Title: LOC107895238 (UTP--glucose-1-phosphate uridylyltransferase) in Gossypium hirsutum

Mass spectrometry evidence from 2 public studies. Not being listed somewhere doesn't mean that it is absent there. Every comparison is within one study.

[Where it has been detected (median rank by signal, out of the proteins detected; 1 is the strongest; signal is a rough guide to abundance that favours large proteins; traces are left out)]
  anther | #590 of 3100 (1 study)
  pollen, binucleate microspore stage | #860 of 4500 (1 study)
  pollen, tetrad stage | #860 of 4400 (1 study)
  leaf | #790 of 3000 (1 study)
  mature pollen | #1200 of 4400 (1 study)
  pollen, uninucleate microspore stage | #1400 of 4400 (1 study)

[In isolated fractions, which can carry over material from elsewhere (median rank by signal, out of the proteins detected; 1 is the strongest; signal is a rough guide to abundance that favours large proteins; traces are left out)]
  seed, protein isolate | #34 of 120 (1 study)